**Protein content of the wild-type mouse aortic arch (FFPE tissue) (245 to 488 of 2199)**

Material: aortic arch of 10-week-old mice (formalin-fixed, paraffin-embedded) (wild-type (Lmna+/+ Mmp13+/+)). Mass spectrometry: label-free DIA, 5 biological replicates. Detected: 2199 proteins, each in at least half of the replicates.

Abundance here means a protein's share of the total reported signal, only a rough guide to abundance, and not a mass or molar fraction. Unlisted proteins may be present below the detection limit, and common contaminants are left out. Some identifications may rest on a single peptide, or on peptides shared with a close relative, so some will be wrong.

gene	accession	description	abundance (%)	detected_in
Tagln3	Q9R1Q8	Transgelin-3	0.045	5/5
Aqp1	Q02013	Aquaporin-1	0.045	5/5
Actn2	Q9JI91	Alpha-actinin-2	0.045	5/5
Tubb2a	Q7TMM9	Tubulin beta-2A chain	0.045	5/5
Rpl7	P14148	Large ribosomal subunit protein uL30	0.044	5/5
Rpl8	P62918	Large ribosomal subunit protein uL2	0.044	5/5
Gnb2	P62880	Guanine nucleotide-binding protein G(I)/G(S)/G(T) subunit beta-2	0.044	5/5
Mybpc3	O70468	Myosin-binding protein C, cardiac-type	0.043	5/5
Col3a1	P08121	Collagen alpha-1(III) chain	0.043	5/5
Hsp90aa1	P07901	Heat shock protein HSP 90-alpha	0.043	5/5
Ndufs1	Q91VD9	NADH-ubiquinone oxidoreductase 75 kDa subunit, mitochondrial	0.043	5/5
Slc25a3	Q8VEM8	Solute carrier family 25 member 3	0.043	5/5
Tpi1	P17751	Triosephosphate isomerase	0.043	5/5
Clic4	Q9QYB1	Chloride intracellular channel protein 4	0.043	5/5
Pc	Q05920	Pyruvate carboxylase, mitochondrial	0.043	5/5
Rps4x	P62702	Small ribosomal subunit protein eS4	0.042	5/5
Rpl27a	P14115	Large ribosomal subunit protein uL15	0.042	5/5
Fxyd1	Q9Z239	Phospholemman	0.042	5/5
Mipep	A6H611	Mitochondrial intermediate peptidase	0.042	5/5
Vcp	Q01853	Transitional endoplasmic reticulum ATPase	0.042	5/5
Lrpprc	Q6PB66	Leucine-rich PPR motif-containing protein, mitochondrial	0.042	5/5
Gpd1l	Q3ULJ0	Glycerol-3-phosphate dehydrogenase 1-like protein	0.042	5/5
Sod3	O09164	Extracellular superoxide dismutase [Cu-Zn]	0.041	5/5
Rpl22	P67984	Large ribosomal subunit protein eL22	0.041	5/5
Gstp1	P19157	Glutathione S-transferase P 1	0.041	5/5
Tuba8	Q9JJZ2	Tubulin alpha-8 chain	0.041	5/5
Wfs1	P56695	Wolframin	0.041	5/5
Col4a1	P02463	Collagen alpha-1(IV) chain	0.041	5/5
Parva	Q9EPC1	Alpha-parvin	0.04	5/5
Ywhag	P61982	14-3-3 protein gamma	0.04	5/5
Tjp2	Q9Z0U1	Tight junction protein 2	0.04	5/5
Sec31a	Q3UPL0	Protein transport protein Sec31A	0.04	5/5
Vwf	Q8CIZ8	von Willebrand factor	0.04	5/5
Acadl	P51174	Long-chain specific acyl-CoA dehydrogenase, mitochondrial	0.04	5/5
Acta1	P68134	Actin, alpha skeletal muscle	0.039	5/5
Tgfb1i1	Q62219	Transforming growth factor beta-1-induced transcript 1 protein	0.039	5/5
Prdx6	O08709	Peroxiredoxin-6	0.039	5/5
Cox6c	Q9CPQ1	Cytochrome c oxidase subunit 6C	0.039	5/5
Dync1li1	Q8R1Q8	Cytoplasmic dynein 1 light intermediate chain 1	0.039	5/5
Cavin2	Q63918	Caveolae-associated protein 2	0.038	5/5
Lmnb1	P14733	Lamin-B1	0.038	5/5
Rsu1	Q01730	Ras suppressor protein 1	0.038	5/5
Fermt2	Q8CIB5	Fermitin family homolog 2	0.038	5/5
Nup93	Q8BJ71	Nuclear pore complex protein Nup93	0.038	5/5
Hal	P35492	Histidine ammonia-lyase	0.038	4/5
Pgk1	P09411	Phosphoglycerate kinase 1	0.038	5/5
Gpi	P06745	Glucose-6-phosphate isomerase	0.038	5/5
Mfap5	Q9QZJ6	Microfibrillar-associated protein 5	0.037	5/5
C4b	P01029	Complement C4-B	0.037	5/5
Lasp1	Q61792	LIM and SH3 domain protein 1	0.037	5/5
Fga	E9PV24	Fibrinogen alpha chain	0.037	5/5
Aldh1a2	Q62148	Retinal dehydrogenase 2	0.037	5/5
Thsd4	Q3UTY6	Thrombospondin type-1 domain-containing protein 4	0.037	5/5
Eml2	Q7TNG5	Echinoderm microtubule-associated protein-like 2	0.037	5/5
Slc25a4	P48962	ADP/ATP translocase 1	0.037	5/5
Nme2	Q01768	Nucleoside diphosphate kinase B	0.036	5/5
Fh	P97807	Fumarate hydratase, mitochondrial	0.036	5/5
Sgcd	P82347	Delta-sarcoglycan	0.036	5/5
Fkbp10	Q61576	Peptidyl-prolyl cis-trans isomerase FKBP10	0.036	5/5
Txn	P10639	Thioredoxin	0.036	5/5
Tpm4	Q6IRU2	Tropomyosin alpha-4 chain	0.036	5/5
Ndufb11	O09111	NADH dehydrogenase [ubiquinone] 1 beta subcomplex subunit 11, mitochondrial	0.036	5/5
Tpr	F6ZDS4	Nucleoprotein TPR	0.036	5/5
Acat1	Q8QZT1	Acetyl-CoA acetyltransferase, mitochondrial	0.035	5/5
Sspn	Q62147	Sarcospan	0.035	5/5
Actr2	P61161	Actin-related protein 2	0.035	5/5
Slc25a5	P51881	ADP/ATP translocase 2	0.035	5/5
Actn4	P57780	Alpha-actinin-4	0.035	5/5
Gpx3	P46412	Glutathione peroxidase 3	0.035	5/5
Eci1	P42125	Enoyl-CoA delta isomerase 1, mitochondrial	0.035	5/5
Lgals2	Q9CQW5	Galectin-2	0.035	5/5
Pls3	Q99K51	Plastin-3	0.035	5/5
Decr1	Q9CQ62	2,4-dienoyl-CoA reductase [(3E)-enoyl-CoA-producing], mitochondrial	0.035	5/5
Serpinh1	P19324	Serpin H1	0.035	5/5
Rpl13	P47963	Large ribosomal subunit protein eL13	0.035	5/5
Rpl12	P35979	Large ribosomal subunit protein uL11	0.035	5/5
Rpsa	P14206	Small ribosomal subunit protein uS2	0.035	5/5
Slc4a4	O88343	Electrogenic sodium bicarbonate cotransporter 1	0.035	5/5
Oxct1	Q9D0K2	Succinyl-CoA:3-ketoacid coenzyme A transferase 1, mitochondrial	0.035	5/5
Rps3a	P97351	Small ribosomal subunit protein eS1	0.034	5/5
Rps2	P25444	Small ribosomal subunit protein uS5	0.034	5/5
Vat1	Q62465	Synaptic vesicle membrane protein VAT-1 homolog	0.034	5/5
Pdhb	Q9D051	Pyruvate dehydrogenase E1 component subunit beta, mitochondrial	0.034	5/5
Septin9	Q80UG5	Septin-9	0.034	5/5
Park7	Q99LX0	Parkinson disease protein 7 homolog	0.034	5/5
Apoa1	Q00623	Apolipoprotein A-I	0.034	5/5
Ptms	Q9D0J8	Parathymosin	0.034	5/5
Rps9	Q6ZWN5	Small ribosomal subunit protein uS4	0.034	5/5
Rcn3	Q8BH97	Reticulocalbin-3	0.034	5/5
Ube2n	P61089	Ubiquitin-conjugating enzyme E2 N	0.034	5/5
Pygm	Q9WUB3	Glycogen phosphorylase, muscle form	0.034	5/5
Cd99	Q8VCN6	CD99 antigen	0.034	5/5
Cltc	Q68FD5	Clathrin heavy chain 1	0.034	5/5
Ilk	O55222	Scaffold protein ILK	0.034	5/5
Hook3	Q8BUK6	Protein Hook homolog 3	0.034	5/5
Rpl31	P62900	Large ribosomal subunit protein eL31	0.033	5/5
Calr	P14211	Calreticulin	0.033	5/5
S100a4	P07091	Protein S100-A4	0.033	5/5
Idh2	P54071	Isocitrate dehydrogenase [NADP], mitochondrial	0.033	5/5
Rpl26	P61255	Large ribosomal subunit protein uL24	0.033	5/5
Pawr	Q925B0	PRKC apoptosis WT1 regulator protein	0.032	5/5
Pcp4l1	Q6W8Q3	Purkinje cell protein 4-like protein 1	0.032	5/5
Atp5po	Q9DB20	ATP synthase peripheral stalk subunit OSCP, mitochondrial	0.032	5/5
Emd	O08579	Emerin	0.032	5/5
Igsf10	Q3V1M1	Immunoglobulin superfamily member 10	0.032	5/5
Cox4i1	P19783	Cytochrome c oxidase subunit 4 isoform 1, mitochondrial	0.032	5/5
Hnrnpd	Q60668	Heterogeneous nuclear ribonucleoprotein D0	0.032	5/5
Rps28	P62858	Small ribosomal subunit protein eS28	0.032	5/5
Ace	P09470	Angiotensin-converting enzyme	0.032	5/5
Atp2a2	O55143	Sarcoplasmic/endoplasmic reticulum calcium ATPase 2	0.031	5/5
Actr3	Q99JY9	Actin-related protein 3	0.031	5/5
Adipoq	Q60994	Adiponectin	0.031	5/5
Rps19	Q9CZX8	Small ribosomal subunit protein eS19	0.031	5/5
Rab11b	P46638	Ras-related protein Rab-11B	0.031	5/5
Lama5	Q61001	Laminin subunit alpha-5	0.031	5/5
Tmpo	Q61029	Lamina-associated polypeptide 2, isoforms beta/delta/epsilon/gamma	0.031	5/5
Cspg4	Q8VHY0	Chondroitin sulfate proteoglycan 4	0.031	5/5
Fgg	Q8VCM7	Fibrinogen gamma chain	0.031	5/5
Rpl15	Q9CZM2	Large ribosomal subunit protein eL15	0.031	5/5
Efemp1	Q8BPB5	EGF-containing fibulin-like extracellular matrix protein 1	0.031	5/5
Atp1a1	Q8VDN2	Sodium/potassium-transporting ATPase subunit alpha-1	0.031	5/5
Aldh6a1	Q9EQ20	Methylmalonate-semialdehyde/malonate-semialdehyde dehydrogenase [acylating], mitochondrial	0.031	5/5
Iqgap1	Q9JKF1	Ras GTPase-activating-like protein IQGAP1	0.031	5/5
Twnk	Q8CIW5	Twinkle mtDNA helicase	0.031	5/5
Macroh2a2	Q8CCK0	Core histone macro-H2A.2	0.03	5/5
Cav1	P49817	Caveolin-1	0.03	5/5
Arpc1b	Q9WV32	Actin-related protein 2/3 complex subunit 1B	0.03	5/5
Fkbp1a	P26883	Peptidyl-prolyl cis-trans isomerase FKBP1A	0.03	5/5
Ctsr	Q9JIA9	Cathepsin R	0.03	5/5
Serpinb6	Q60854	Serpin B6	0.03	5/5
Ube2v1	Q9CZY3	Ubiquitin-conjugating enzyme E2 variant 1	0.03	5/5
Coro1c	Q9WUM4	Coronin-1C	0.03	5/5
Ldb3	Q9JKS4	LIM domain-binding protein 3	0.03	5/5
Arpc3	Q9JM76	Actin-related protein 2/3 complex subunit 3	0.03	5/5
Ank2	Q8C8R3	Ankyrin-2	0.03	5/5
Sorbs2	Q3UTJ2	Sorbin and SH3 domain-containing protein 2	0.03	5/5
Ppp1r14a	Q91VC7	Protein phosphatase 1 regulatory subunit 14A	0.029	5/5
Ckap4	Q8BMK4	Cytoskeleton-associated protein 4	0.029	5/5
Pgrmc1	O55022	Membrane-associated progesterone receptor component 1	0.029	5/5
Plin4	O88492	Perilipin-4	0.029	5/5
Zscan21	Q07231	Zinc finger and SCAN domain-containing protein 21	0.029	5/5
Arpc2	Q9CVB6	Actin-related protein 2/3 complex subunit 2	0.029	5/5
Fhad1	A6PWD2	Forkhead-associated domain-containing protein 1	0.029	5/5
Capn2	O08529	Calpain-2 catalytic subunit	0.029	5/5
Hmgb1	P63158	High mobility group protein B1	0.029	5/5
Actl6a	Q9Z2N8	Actin-like protein 6A	0.029	5/5
Ncam1	P13595	Neural cell adhesion molecule 1	0.029	5/5
Hadh	Q61425	Hydroxyacyl-coenzyme A dehydrogenase, mitochondrial	0.029	5/5
Rps3	P62908	Small ribosomal subunit protein uS3	0.029	5/5
Sfxn3	Q91V61	Sideroflexin-3	0.029	5/5
Idh3g	P70404	Isocitrate dehydrogenase [NAD] subunit gamma 1, mitochondrial	0.029	5/5
Rpl4	Q9D8E6	Large ribosomal subunit protein uL4	0.029	5/5
Flnc	Q8VHX6	Filamin-C	0.029	5/5
Eif4a1	P60843	Eukaryotic initiation factor 4A-I	0.028	5/5
Rps16	P14131	Small ribosomal subunit protein uS9	0.028	5/5
Atp5f1d	Q9D3D9	ATP synthase F(1) complex subunit delta, mitochondrial	0.028	5/5
Vdac2	Q60930	Non-selective voltage-gated ion channel VDAC2	0.028	5/5
Eps15l1	Q60902	Epidermal growth factor receptor substrate 15-like 1	0.028	5/5
Dmd	P11531	Dystrophin	0.028	5/5
Cd200	O54901	OX-2 membrane glycoprotein	0.028	5/5
Sucla2	Q9Z2I9	Succinate--CoA ligase [ADP-forming] subunit beta, mitochondrial	0.028	5/5
Ppp1cb	P62141	Serine/threonine-protein phosphatase PP1-beta catalytic subunit	0.028	5/5
Ddx17	Q501J6	Probable ATP-dependent RNA helicase DDX17	0.028	5/5
Uqcrq	Q9CQ69	Cytochrome b-c1 complex subunit 8	0.028	5/5
Erc1	Q99MI1	ELKS/Rab6-interacting/CAST family member 1	0.028	5/5
Anxa7	Q07076	Annexin A7	0.028	5/5
Tmem43	Q9DBS1	Transmembrane protein 43	0.028	5/5
Acot5	Q6Q2Z6	Acyl-coenzyme A thioesterase 5	0.028	5/5
Eef1a2	P62631	Elongation factor 1-alpha 2	0.028	5/5
Stip1	Q60864	Stress-induced-phosphoprotein 1	0.027	5/5
Glud1	P26443	Glutamate dehydrogenase 1, mitochondrial	0.027	5/5
Calu	O35887	Calumenin	0.027	5/5
Rps15a	P62245	Small ribosomal subunit protein uS8	0.027	5/5
Ndufs7	Q9DC70	NADH dehydrogenase [ubiquinone] iron-sulfur protein 7, mitochondrial	0.027	5/5
Lims2	Q91XD2	LIM and senescent cell antigen-like-containing domain protein 2	0.027	5/5
Rab1a	P62821	Ras-related protein Rab-1A	0.027	5/5
Myh9	Q8VDD5	Myosin-9	0.027	5/5
Atp1a2	Q6PIE5	Sodium/potassium-transporting ATPase subunit alpha-2	0.027	5/5
Psmd2	Q8VDM4	26S proteasome non-ATPase regulatory subunit 2	0.027	5/5
Rpl19	P84099	Large ribosomal subunit protein eL19	0.027	5/5
Fau	P62862	Ubiquitin-like FUBI-ribosomal protein eS30 fusion protein	0.027	5/5
Ndufb10	Q9DCS9	NADH dehydrogenase [ubiquinone] 1 beta subcomplex subunit 10	0.027	5/5
Rps26	P62855	Small ribosomal subunit protein eS26	0.027	5/5
Rpl3	P27659	Large ribosomal subunit protein uL3	0.027	5/5
Cdh13	Q9WTR5	Cadherin-13	0.027	5/5
Oat	P29758	Ornithine aminotransferase, mitochondrial	0.026	5/5
Gng12	Q9DAS9	Guanine nucleotide-binding protein G(I)/G(S)/G(O) subunit gamma-12	0.026	5/5
Itih1	Q61702	Inter-alpha-trypsin inhibitor heavy chain H1	0.026	5/5
G3bp2	P97379	Ras GTPase-activating protein-binding protein 2	0.026	5/5
Cyc1	Q9D0M3	Cytochrome c1, heme protein, mitochondrial	0.026	5/5
Spr	Q64105	Sepiapterin reductase	0.026	5/5
H2az1/H2az2	P0C0S6	Histone H2A.Z	0.026	5/5
Map4	P27546	Microtubule-associated protein 4	0.026	5/5
Tufm	Q8BFR5	Elongation factor Tu, mitochondrial	0.026	5/5
Rpn1	Q91YQ5	Dolichyl-diphosphooligosaccharide--protein glycosyltransferase subunit 1	0.026	5/5
Arf3/Arf1	P61205	ADP-ribosylation factor 3	0.026	5/5
Anxa3	O35639	Annexin A3	0.026	5/5
Srsf2	Q62093	Serine/arginine-rich splicing factor 2	0.025	5/5
Rpl35	Q6ZWV7	Large ribosomal subunit protein uL29	0.025	5/5
Pdlim3	O70209	PDZ and LIM domain protein 3	0.025	5/5
Rpl28	P41105	Large ribosomal subunit protein eL28	0.025	5/5
Lamb1	P02469	Laminin subunit beta-1	0.025	5/5
Anxa11	P97384	Annexin A11	0.025	5/5
Cap1	P40124	Adenylyl cyclase-associated protein 1	0.025	5/5
Rps6	P62754	Small ribosomal subunit protein eS6	0.025	5/5
Rpl38	Q9JJI8	Large ribosomal subunit protein eL38	0.025	5/5
Fkbp2	P45878	Peptidyl-prolyl cis-trans isomerase FKBP2	0.025	5/5
Efemp2	Q9WVJ9	EGF-containing fibulin-like extracellular matrix protein 2	0.025	5/5
Got2	P05202	Aspartate aminotransferase, mitochondrial	0.024	5/5
Ckm	P07310	Creatine kinase M-type	0.024	5/5
Akr1b1	P45376	Aldo-keto reductase family 1 member B1	0.024	5/5
Eif5a	P63242	Eukaryotic translation initiation factor 5A-1	0.024	5/5
Sptbn1	Q62261	Spectrin beta chain, non-erythrocytic 1	0.024	5/5
Fus	P56959	RNA-binding protein FUS	0.024	5/5
Ppib	P24369	Peptidyl-prolyl cis-trans isomerase B	0.024	5/5
Selenbp1	P17563	Methanethiol oxidase	0.024	5/5
Capzb	P47757	F-actin-capping protein subunit beta	0.024	5/5
Ap2m1	P84091	AP-2 complex subunit mu	0.024	5/5
Idh3a	Q9D6R2	Isocitrate dehydrogenase [NAD] subunit alpha, mitochondrial	0.024	5/5
Ehd4	Q9EQP2	EH domain-containing protein 4	0.024	5/5
Dusp7	Q91Z46	Dual specificity protein phosphatase 7	0.024	5/5
Pfn1	P62962	Profilin-1	0.024	5/5
Rps8	P62242	Small ribosomal subunit protein eS8	0.024	5/5
Ywhae	P62259	14-3-3 protein epsilon	0.024	5/5
Rpl23a	P62751	Large ribosomal subunit protein uL23	0.023	5/5
Rack1	P68040	Small ribosomal subunit protein RACK1	0.023	5/5
Rps13	P62301	Small ribosomal subunit protein uS15	0.023	5/5
Rpl7a	P12970	Large ribosomal subunit protein eL8	0.023	5/5
Hnrnpm	Q9D0E1	Heterogeneous nuclear ribonucleoprotein M	0.023	5/5
P4hb	P09103	Protein disulfide-isomerase	0.023	5/5
F13a1	Q8BH61	Coagulation factor XIII A chain	0.023	5/5
Cttn	Q60598	Src substrate cortactin	0.023	5/5
Gatd3	Q9D172	Glutamine amidotransferase-like class 1 domain-containing protein 3, mitochondrial	0.023	5/5
Serpina1b	P22599	Alpha-1-antitrypsin 1-2	0.023	5/5
Psma1	Q9R1P4	Proteasome subunit alpha type-1	0.023	5/5
Ces1d	Q8VCT4	Carboxylesterase 1D	0.023	5/5
Tpm3	P21107	Tropomyosin alpha-3 chain	0.023	5/5
Anp32b	Q9EST5	Acidic leucine-rich nuclear phosphoprotein 32 family member B	0.023	5/5
Rpl35a	O55142	Large ribosomal subunit protein eL33	0.022	5/5
Vasp	P70460	Vasodilator-stimulated phosphoprotein	0.022	5/5
Sptan1	P16546	Spectrin alpha chain, non-erythrocytic 1	0.022	5/5
Ltbp2	O08999	Latent-transforming growth factor beta-binding protein 2	0.022	5/5
Immt	Q8CAQ8	MICOS complex subunit Mic60	0.022	5/5
Taldo1	Q93092	Transaldolase	0.022	5/5